# Mus musculus Taf4 – TATA-box binding protein associated factor 4 [E9QAP7]

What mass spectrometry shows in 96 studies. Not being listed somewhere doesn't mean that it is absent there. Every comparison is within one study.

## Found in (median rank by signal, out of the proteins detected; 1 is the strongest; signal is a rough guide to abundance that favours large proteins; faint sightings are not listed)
* induced regulatory T cells	#880 of 3800 (1 study)
* ML-1 cells	#2300 of 7100 (1 study)
* B cells	#2300 of 6000 (3 studies, 1600 to 2700)
* spleen B cells	#2300 of 5900 (2 studies, 2300 to 2400)
* microglia	#2500 of 6300 (3 studies, 2300 to 2600)
* glomeruli	#3100 of 9700 (1 study)
* intestinal crypts	#2000 of 4100 (1 study)
* lung neutrophils	#2000 of 3800 (1 study)
* blood myeloid cells	#2500 of 6000 (1 study)
* T cells	#2300 of 5100 (2 studies, 1900 to 2700)
* fibroblasts	#2400 of 4800 (1 study)
* Th2 cells	#3100 of 7200 (2 studies, 2500 to 3700)
* preMegE bone marrow progenitors	#2400 of 4200 (1 study)
* hepatoma cells	#3600 of 8600 (1 study)
* blood progenitor cells	#3600 of 8300 (1 study)
* lineage-negative bone marrow cells	#2500 of 4000 (1 study)
* CD4+ T cells	#3400 of 7100 (6 studies, 1800 to 4000)
* pancreatic epithelial cells	#3000 of 5400 (1 study)
* CD8+ T cells	#3400 of 6900 (6 studies, 2700 to 4400)
* activated B cells	#3700 of 7800 (2 studies, 3400 to 3900)
* preCFU-E bone marrow progenitors	#2800 of 4400 (1 study)
* embryonic stem cells	#3100 of 5200 (7 studies, 2800 to 3800)
* astrocytes	#3400 of 6200 (1 study)
* lymph node T cells	#3700 of 7000 (1 study)
* lung	#3500 of 6300 (3 studies, 3400 to 5900)
* Ba/F3 cells	#3300 of 5300 (2 studies, 3100 to 3400)
* kidney medullary cells	#2900 of 4200 (1 study)
* AML cells	#3500 of 5600 (1 study)
* spleen	#4200 of 8300 (3 studies, 1800 to 5800)
* Th17 cells	#3600 of 6000 (1 study)
* forebrain	#4000 of 7600 (1 study)
* neocortex	#3400 of 5100 (1 study)
* pluripotent stem cells	#3900 of 7000 (1 study)
* marginal zone B cells	#3300 of 4900 (1 study)
* splenic marginal zone B cells	#3300 of 4900 (1 study)
* cytotoxic T cells	#3900 of 6600 (3 studies, 3800 to 4000)
* thymus	#4300 of 8000 (1 study)
* head	#3700 of 5800 (1 study)
* intestinal epithelial cells	#4200 of 7300 (1 study)
* glomerulus	#4200 of 7400 (2 studies, 2900 to 5600)
* retina	#3800 of 5800 (1 study)
* mast cells	#4100 of 6600 (1 study)
* liver	#4100 of 6600 (5 studies, 3100 to 5800)
* embryo	#3800 of 5700 (1 study)
* femur	#4000 of 6200 (1 study)
* peritoneal macrophages	#4200 of 6800 (1 study)
* embryonic fibroblasts	#4600 of 7700 (3 studies, 4300 to 6300)
* pelvis	#4100 of 6100 (1 study)
* brain endothelial cells	#4500 of 7200 (1 study)
* splenic red pulp macrophages	#4300 of 6400 (1 study)
* liver sinusoidal endothelial cells	#4400 of 6500 (1 study)
* bone marrow inflammatory monocytes	#4600 of 6700 (1 study)
* somites	#4900 of 7500 (1 study)
* testis	#5700 of 9600 (2 studies, 5600 to 5800)
* anterior presomitic mesoderm	#5100 of 7500 (1 study)
* hepatocytes	#5200 of 7700 (2 studies, 5100 to 5300)
* cortical neurons	#5500 of 8600 (1 study)
* posterior presomitic mesoderm	#5100 of 7400 (1 study)
* kidney	#6200 of 11000 (1 study)
* MIN6 cells	#5700 of 8300 (1 study)
* brain	#6600 of 11000 (1 study)

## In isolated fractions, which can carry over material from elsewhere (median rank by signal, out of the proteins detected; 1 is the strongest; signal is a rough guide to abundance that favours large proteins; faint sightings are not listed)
* embryonic stem cells, nucleus	#1100 of 6700 (1 study)
* C2C12 cells, nucleus	#1100 of 5800 (1 study)
* embryonic stem cells, nuclear extract	#890 of 3800 (1 study)
* embryonic stem cells, chromatin	#1800 of 7900 (1 study)

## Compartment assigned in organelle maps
* nuclear pore complex/nuclear	primary neurons

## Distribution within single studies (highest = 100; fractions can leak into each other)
* microglia 100, cultured microglia 12, BV-2 cells 5

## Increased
* CD8 T cells from spleen of mice; Ant2 knockout vs wild type: quantified only in Ant2 knockout (n=5)
* mouse E14Tg2a embryonic stem cells; epiblast-like stem cells (72 h) vs 2iL ground state: 1.7x (n=3)
* mouse E14Tg2a embryonic stem cells; 2iL to serum/LIF for 1 day vs 2iL: 2.1x (n=3)
* proximal colon of mice; treated vs untreated: 1.6x (n=8)

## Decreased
* primary B cells from mouse lymph nodes, activated in culture; LPS + IL-4 stimulation vs naive: 2.5x (n=3)
* primary B cells from mouse lymph nodes; activated vs naive: 1.7x (n=3)
* splenic CD23+ B cells from mice, purified and stimulated in vitro; TLR9 ligand added vs none, in wild-type B cells stimulated with anti-IgM and anti-CD40: 1.3x (n=4)
* splenic CD23+ B cells from mice, purified and stimulated in vitro; TLR9 ligand added vs none, in Rock1 knockout B cells stimulated with anti-IgM and anti-CD40: 1.4x (n=4)
* B cells purified from lymph nodes of adult C57BL/6 mice; anti-CD40 (40 h) vs naive: 1.7x (n=3)
* B cells purified from lymph nodes of adult C57BL/6 mice; anti-CD40 + IL-4 (40 h) vs naive: 2.2x (n=3)
* B cells purified from lymph nodes of adult C57BL/6 mice; anti-IgM (40 h) vs naive: 3.3x (n=3)
* B cells purified from lymph nodes of adult C57BL/6 mice; anti-IgM + anti-CD40 (40 h) vs naive: 2.7x (n=3); this study has 2 more such comparisons
* brain of C57BL/6J mice; 4 weeks vs 1 week of age: 2.8x (n=9)
* primary CD4+ T cells from mice transduced with an empty vector; CD3/CD28 activation for 48 h vs non-stimulated, empty vector: 1.5x (n=4)
* CD8+ T cells from wild-type mice; CD3/CD28 stimulation for 48 h vs not stimulated, Foxk1 knockout: 1.8x (n=4)
* cultured primary mouse mast cells; IgE, IL-4 and IL-33 vs untreated: 1.6x (n=4)
* neocortex lysate of CD-1 mice; P0 vs E17: 1.7x (n=3)

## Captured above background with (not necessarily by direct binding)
* streptavidin pull-downs of nuclear lysates from mouse embryonic stem cells expressing BASU-tagged constructs; TAF3 reader-BASU pull-down vs nuclear BASU alone: quantified only in TAF3 reader (n=4)
* anti-mAID pull-downs from nuclear extracts of mouse embryonic stem cells with endogenous BRD2-mAID-V5; BRD2 (anti-mAID) pull-down vs IgG control: quantified only in BRD2 pull-down (n=3)

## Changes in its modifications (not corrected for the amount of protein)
* S501 phosphorylation (E9QAP7): mouse embryonic stem cells grown in SILAC medium; etoposide (0.5 µM, 4 h) vs untreated: 1.5x lower (n=2)